COR47 – Dehydrin COR47 in Arabidopsis thaliana

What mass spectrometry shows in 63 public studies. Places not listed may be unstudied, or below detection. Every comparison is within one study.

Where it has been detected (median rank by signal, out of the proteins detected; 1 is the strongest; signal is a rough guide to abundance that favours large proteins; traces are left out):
leaf epidermis (Arabidopsis thaliana with Fusarium graminearum) [no. 190 of 3600 (1 study)]
leaf epidermis [no. 210 of 3700 (1 study)]
leaf trichomes [no. 150 of 940 (1 study)]
root [no. 380 of 5700 (6 studies, 57 to 2000)]
shoot [no. 450 of 5200 (4 studies, 290 to 1200)]
leaf [no. 380 of 2500 (15 studies, middle half 250 to 510)]
seedling [no. 590 of 4200 (16 studies, middle half 400 to 890)]
rosette [no. 540 of 3100 (4 studies, 420 to 830)]
whole plant [no. 750 of 4600 (5 studies, 260 to 1700)]
cell suspension culture [no. 1500 of 4800 (1 study)]
seed [no. 990 of 1400 (1 study)]
cultured cells [no. 1800 of 2800 (1 study)]

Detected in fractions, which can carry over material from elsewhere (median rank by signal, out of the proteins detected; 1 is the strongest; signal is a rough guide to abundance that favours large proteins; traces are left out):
seedling, heat-stable proteome [no. 16 of 650 (1 study)]
hypocotyl, cytosol [no. 36 of 2900 (1 study)]
leaf, Golgi apparatus [no. 52 of 730 (1 study)]
leaf, endogenous peptides [no. 30 of 180 (1 study)]
germinating seed, heat-stable proteome [no. 58 of 490 (1 study)]
leaf, membranes [no. 220 of 2000 (2 studies, 87 to 360)]
leaf apoplast, apoplastic fluid (Arabidopsis thaliana with Albugo laibachii) [no. 270 of 2000 (1 study)]
leaf apoplast, apoplastic fluid [no. 320 of 1800 (1 study)]
leaf, apoplastic fluid [no. 340 of 1300 (1 study)]
leaf, thylakoid membranes [no. 460 of 2000 (1 study)]
root, plasma membrane [no. 930 of 4800 (1 study)]
leaf apoplast, apoplastic fluid (Arabidopsis thaliana with Albugo candida) [no. 610 of 2000 (1 study)]

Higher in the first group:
iron deficiency vs control [rosette leaves of hydroponically grown Arabidopsis thaliana Col-0 plants]: 1.6x (n=4)
gnat7 knockout vs wild type [rosette leaves of 7-week-old Arabidopsis thaliana Col-0 plants grown in short days]: 1.6x (n=4)
cold acclimation vs non-acclimated [apoplastic cell wall-associated proteins extracted with CaCl2 from rosettes of Arabidopsis thaliana accession Col-0]: 4.8x (n=4)
72 h vs 48 h after imbibition [seeds of Arabidopsis thaliana Col-0]: 3x (n=3)
imbibed (48 h) vs freshly harvested seeds, polysomal fraction [seeds of Arabidopsis thaliana accession Col-0]: 3x (n=3)
24 h white light vs 0 h (etiolated) [whole seedlings of Arabidopsis thaliana Col-0 grown 3 days in the dark]: 1.7x (n=3)
150 mM NaCl for 2 days vs untreated, in Col-0 [seedlings of Arabidopsis thaliana Col-0]: 2.1x (n=3)
heat acclimation (37 °C, 4.5 h) vs control 22 °C, rof1 rof2 double mutant [rof1 rof2 double mutant Arabidopsis thaliana seedlings]: 6x (n=3)
carbon starvation vs control with carbon [Arabidopsis thaliana Col-0 plants]: 1.6x (n=4)
carbon starvation vs control with carbon, in atg5 knockout [Arabidopsis thaliana plants]: 1.8x (n=4)
carbon starvation vs control with carbon, in atg7 knockout [Arabidopsis thaliana plants]: 2.3x (n=4)
carbon starvation vs control with carbon, in atg8 nine-gene mutant [Arabidopsis thaliana plants]: 2.8x (n=4)

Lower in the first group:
ciaf1-1 mutant vs wild type Col-0 [leaves of mature rosette of Arabidopsis thaliana]: 1.6x (n=2)
hypk-1 mutant vs wild type [leaves of Arabidopsis thaliana plants]: 2x (n=3)
hypk-3 mutant vs wild type [leaves of Arabidopsis thaliana plants]: 2.5x (n=3)
amiNAA10 knockdown vs wild type [leaves of Arabidopsis thaliana]: 3.9x (n=3)
amiNAA15 knockdown vs wild type [leaves of Arabidopsis thaliana]: 2.1x (n=3)
8 h high light vs normal light [leaves of 5-week-old Arabidopsis thaliana Col-0 plants]: 2.5x (n=4)
Cvi-0 vs Col-0, imbibed seeds, monosomal fraction [seeds of Arabidopsis thaliana accession Cvi-0 vs seeds of Arabidopsis thaliana accession Col-0]: 3.6x (n=3)
var1-1 mutant vs wild type, under cold stress at 12 °C [whole Arabidopsis thaliana plants]: 1.6x (n=3)

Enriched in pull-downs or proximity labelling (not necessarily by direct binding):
TurboID-YFP-REM1.2 vs Col-0 without TurboID, both in 0.5 M sorbitol for 15 min [streptavidin pull-downs of biotinylated proteins from five-day-old Arabidopsis thaliana seedlings]: quantified only in REM1.2 sorbitol (n=3)